== Vacuolar protein sorting-associated protein 37A (VPS37A), Homo sapiens (entries 1 to 163 of 327) ==

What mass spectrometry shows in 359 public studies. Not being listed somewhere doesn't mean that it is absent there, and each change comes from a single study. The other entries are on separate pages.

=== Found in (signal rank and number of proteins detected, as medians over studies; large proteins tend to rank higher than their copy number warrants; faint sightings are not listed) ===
AGS cells | no. 260 of 5300 (3 studies, 120 to 5100)
head and neck squamous cell carcinoma tumor | no. 940 of 9200 (1 study)
endothelial colony forming cells | no. 1600 of 8300 (1 study)
cholangiocytes | no. 2000 of 7500 (1 study)
fibroblasts | no. 1900 of 6800 (3 studies, 1500 to 3200)
aortic smooth muscle cells | no. 1800 of 5300 (1 study)
JJN-3 cells | no. 2300 of 8400 (1 study)
THP-1 cells (Homo sapiens with Semliki Forest virus) | no. 1800 of 4900 (1 study)
NIH:OVCAR-3 cells | no. 1900 of 4900 (1 study)
HFFF-TERT fibroblasts (Homo sapiens with Human betaherpesvirus 5) | no. 2200 of 6200 (1 study)
SKOV3-IP1 cells | no. 2200 of 6300 (1 study)
lymphoma cell lines | no. 2700 of 9100 (1 study)
heart left ventricle | no. 2400 of 6800 (2 studies, 2300 to 2400)
testis | no. 2200 of 5700 (1 study)
blood outgrowth endothelial cells | no. 2600 of 8300 (1 study)
liver endothelial cells | no. 2700 of 8400 (1 study)
aortic endothelial cells | no. 2700 of 8600 (1 study)
A549 cells (Homo sapiens with Simian adenovirus Y25 with Severe acute respiratory syndrome coronavirus 2) | no. 2300 of 6400 (1 study)
SK-OV-3 cells | no. 1800 of 3900 (3 studies, 1700 to 2600)
bronchial epithelial cells (Homo sapiens with Severe acute respiratory syndrome-related coronavirus) | no. 2200 of 5400 (1 study)
lung endothelial cells | no. 2800 of 8500 (1 study)
fibroblasts (Homo sapiens with human cytomegalovirus) | no. 2400 of 6600 (1 study)
cardiac endothelial cells | no. 2800 of 8400 (1 study)
neutrophils | no. 1900 of 3800 (2 studies, 1000 to 2700)
platelets | no. 1900 of 3800 (2 studies, 1500 to 2300)
2-cell embryo | no. 2400 of 6100 (1 study)
brain endothelial cells | no. 2900 of 8500 (1 study)
LP-1 cells | no. 2800 of 8100 (1 study)
blood platelets | no. 1900 of 3700 (2 studies, 1600 to 2200)
bronchial epithelial cells (Homo sapiens with Severe acute respiratory syndrome coronavirus 2) | no. 2300 of 5400 (1 study)
HFFF-TERT fibroblasts | no. 2700 of 6900 (2 studies, 2100 to 3200)
MRC-5 cells (Homo sapiens with Simian adenovirus Y25 with Severe acute respiratory syndrome coronavirus 2) | no. 2500 of 5900 (1 study)
HFFF-TERT fibroblasts (Homo sapiens with Vaccinia virus) | no. 2700 of 6900 (2 studies, 2200 to 3200)
ES-2 cells | no. 2300 of 4800 (1 study)
HUVEC | no. 3000 of 8500 (3 studies, 2800 to 3400)
kidney endothelial cells | no. 3000 of 8500 (1 study)
brain microvascular endothelial cells | no. 2100 of 4100 (3 studies, 1600 to 2900)
BEAS-2B cells | no. 2400 of 5200 (2 studies, 1500 to 3200)
OPM-2 cells | no. 3000 of 8100 (1 study)
bronchial epithelial cells | no. 2500 of 5500 (1 study)
MRC-5 cells | no. 2600 of 5900 (1 study)
NCI-H929 cells | no. 3100 of 8500 (1 study)
right atrium | no. 2400 of 5200 (2 studies, 2100 to 2800)
HFFF2 cells | no. 2800 of 6700 (1 study)
HFFF-TERT fibroblasts (Homo sapiens with human cytomegalovirus) | no. 2600 of 5800 (1 study)
microglia | no. 3000 of 7200 (1 study)
Tig120 fibroblasts | no. 2100 of 3500 (1 study)
IGROV1 cells | no. 2600 of 5200 (1 study)
germinal vesicle oocytes | no. 2800 of 6000 (1 study)
iPSC-derived cardiomyocytes | no. 2900 of 6300 (4 studies, 1800 to 5400)
jejunal enterocytes | no. 2800 of 6200 (1 study)
synovial membrane | no. 3000 of 7000 (1 study)
keratinocytes | no. 2600 of 4900 (1 study)
meibomian gland carcinoma cells | no. 2300 of 3800 (1 study)
MV4-11 cells | no. 3400 of 8400 (2 studies, 3200 to 3600)
fibroblasts (Homo sapiens with Human betaherpesvirus 5) | no. 3100 of 6900 (1 study)
glioblastoma cells | no. 3400 of 8700 (2 studies)
SK-N-BE(2) cells | no. 3200 of 7600 (1 study)
granulosa cells | no. 2800 of 5700 (1 study)
CaOV3 cells | no. 2600 of 5000 (1 study)
hTERT RPE-1 cells | no. 3300 of 7800 (2 studies, 3100 to 3400)
fibroblasts (Homo sapiens with Murine respirovirus) | no. 3200 of 7300 (1 study)
MEL202 R625G-DEG cells | no. 3300 of 7900 (1 study)
JHOC-5 cells | no. 3100 of 6900 (2 studies, 2200 to 4000)
jejunal mucosa | no. 3000 of 6400 (1 study)
myocardium | no. 3000 of 6000 (1 study)
cultured breast cell line | no. 3200 of 6900 (1 study)
skin organoid epidermis | no. 3200 of 7100 (1 study)
HFF-1 cells | no. 3300 of 7200 (2 studies, 3100 to 3500)
TIG-3 cells | no. 3200 of 6700 (1 study)
mesenchymal stem cells | no. 3200 of 6900 (2 studies, 2500 to 4000)
cancer-associated fibroblasts | no. 3200 of 6700 (2 studies, 2800 to 3600)
OVSAHO cells | no. 2800 of 5000 (1 study)
luminal progenitor cells | no. 3000 of 5800 (1 study)
left atrium | no. 2900 of 5300 (1 study)
1321N1 cells | no. 4100 of 11000 (1 study)
22Rv1 cells | no. 3100 of 6000 (3 studies, 1700 to 3600)
RC-K8 cells | no. 3500 of 7800 (1 study)
dermal microvascular endothelial cells | no. 3200 of 6500 (1 study)
SK-MEL-28 cells | no. 4200 of 11000 (1 study)
A549 cells | no. 3500 of 7500 (13 studies, middle half 3300 to 3700)
HFFF2 cells (Homo sapiens with Human betaherpesvirus 5) | no. 3300 of 6800 (1 study)
hippocampus | no. 2600 of 4100 (1 study)
leukemic stem/progenitor cells | no. 3600 of 7800 (1 study)
coronary artery smooth muscle cells | no. 2600 of 4000 (1 study)
intestinal epithelial cell monolayers | no. 3100 of 5500 (1 study)
sperm | no. 3000 of 5000 (4 studies, 2800 to 3200)
prefrontal cortex | no. 3900 of 8500 (1 study)
NB1 cells | no. 3800 of 8300 (2 studies, 3100 to 4500)
GAMG cells | no. 3600 of 7400 (1 study)
DLD-1 cells | no. 4100 of 9300 (2 studies, 4000 to 4200)
peripheral blood mononuclear cells | no. 3400 of 6300 (3 studies, 2500 to 3600)
HCCLM3 cells | no. 3200 of 5800 (1 study)
skin fibroblasts | no. 2900 of 4500 (3 studies, 1800 to 3100)
Calu-3 cells (Homo sapiens with Severe acute respiratory syndrome coronavirus 2) | no. 3700 of 7500 (2 studies, 3300 to 4100)
blood neutrophils | no. 2900 of 4500 (2 studies, 2400 to 3400)
1BR3-hTERT cells | no. 3700 of 7400 (1 study)
mature monocyte-derived dendritic cells | no. 2600 of 3800 (1 study)
SW480 cells | no. 4000 of 8500 (3 studies, 3700 to 5000)
AC16 cells | no. 3500 of 6500 (2 studies, 3300 to 3600)
renal proximal tubular epithelial cells (Homo sapiens with BK polyomavirus) | no. 3700 of 7500 (1 study)
renal proximal tubular epithelial cells | no. 3800 of 7500 (1 study)
monocyte-derived mature dendritic cells | no. 2700 of 3900 (1 study)
colon | no. 3000 of 4800 (1 study)
left ventricle | no. 3300 of 5600 (4 studies, 2600 to 3900)
OKF6/TERT1 cells | no. 2800 of 4100 (1 study)
iPSC-derived myoblasts | no. 3300 of 5700 (1 study)
cortical organoids | no. 3200 of 5400 (2 studies, 2800 to 3700)
cardiac organoids | no. 2700 of 3900 (1 study)
dental pulp stem cells | no. 2900 of 4400 (1 study)
A549 cells (Homo sapiens with Severe acute respiratory syndrome coronavirus 2) | no. 3400 of 6000 (2 studies, 2800 to 4000)
dermal fibroblasts | no. 3300 of 5700 (5 studies, 850 to 3500)
THP-1 macrophages | no. 3200 of 5100 (4 studies, 1600 to 3600)
BJ-5ta cells | no. 3500 of 6400 (1 study)
cancer cell lines | no. 3700 of 6900 (2 studies, 3300 to 4000)
kidney tubular epithelial cells | no. 4200 of 9200 (1 study)
U2OS cells | no. 3800 of 7500 (6 studies, 2000 to 5300)
COR-L24 cells | no. 4100 of 8500 (1 study)
SW620 cells | no. 3900 of 7900 (1 study)
kidney | no. 3600 of 6400 (1 study)
THP-1 macrophages (Homo sapiens with Vaccinia virus) | no. 3800 of 7200 (1 study)
THP-1 cells | no. 3300 of 5500 (6 studies, 2300 to 3700)
pericytes (Homo sapiens with Severe acute respiratory syndrome coronavirus 2) | no. 3600 of 6500 (1 study)
A549-ACE2 cells | no. 3400 of 5700 (1 study)
KMS-34 cells | no. 3100 of 4700 (1 study)
A549 cells (Homo sapiens with Influenza A virus) | no. 4200 of 8600 (3 studies, 3600 to 5400)
SUM159PT cells | no. 3800 of 6800 (2 studies, 3700 to 3800)
Hs 578T cells | no. 3400 of 5500 (1 study)
stem cell-derived islets | no. 3100 of 4700 (1 study)
mesangial cells | no. 3800 of 6800 (1 study)
LNCaP cells | no. 4300 of 8800 (1 study)
MOLM-13 cells | no. 3500 of 5800 (3 studies, 2600 to 3600)
A549-ACE2 cells (Homo sapiens with Severe acute respiratory syndrome-related coronavirus) | no. 3500 of 5700 (1 study)
dermal lymphatic endothelial cells | no. 3100 of 4600 (1 study)
LS180 cells | no. 4800 of 11000 (1 study)
U-87 MG cells | no. 4100 of 7900 (2 studies, 3400 to 4800)
iPSC-derived astrocytes | no. 3600 of 6000 (2 studies, 2700 to 4500)
pancreatic cancer cells | no. 3900 of 7000 (2 studies, 3700 to 4100)
mobilized peripheral blood CD34+ cells | no. 4200 of 8300 (1 study)
BLM cells | no. 4100 of 7700 (1 study)
HBEC3-KT cells | no. 3200 of 4600 (1 study)
HFF-1 cells (Homo sapiens with Human betaherpesvirus 5) | no. 3300 of 5100 (1 study)
iPSC-derived dopaminergic neurons | no. 4400 of 8800 (1 study)
colorectal cancer organoids | no. 3800 of 6400 (1 study)
jejunal enteroids | no. 3900 of 6700 (1 study)
glioma stem cells | no. 4400 of 8500 (2 studies, 4200 to 4600)
hepatic stellate cells | no. 3800 of 6400 (1 study)
A2780 cells | no. 4100 of 7300 (3 studies, 2100 to 5100)
HaCaT cells | no. 4400 of 8400 (3 studies, 4200 to 4500)
MDA-MB-468 cells | no. 4500 of 8800 (2 studies, 4400 to 4500)
T cells | no. 3500 of 5400 (1 study)
memory T cells | no. 3600 of 5500 (1 study)
prostate cancer cells | no. 4700 of 9600 (1 study)
foreskin fibroblasts | no. 3300 of 4800 (1 study)
pericytes (Homo sapiens with Human immunodeficiency virus 1 with Severe acute respiratory syndrome coronavirus 2) | no. 3900 of 6500 (1 study)
A549-ACE2 cells (Homo sapiens with Severe acute respiratory syndrome coronavirus 2) | no. 3600 of 5700 (1 study)
CD34+ hematopoietic stem/progenitor cells | no. 4000 of 7000 (1 study)
urothelial cells (Homo sapiens with BK polyomavirus) | no. 4200 of 7500 (1 study)
interventricular septum | no. 3600 of 5400 (1 study)
Merkel cell carcinoma xenograft tumor (Homo sapiens with Mus musculus) | no. 5000 of 11000 (1 study)
AML cells | no. 3800 of 6200 (2 studies, 3100 to 4500)
pancreatic tumor | no. 4400 of 8200 (2 studies, 4300 to 4500)
RKO cells | no. 4200 of 7400 (1 study)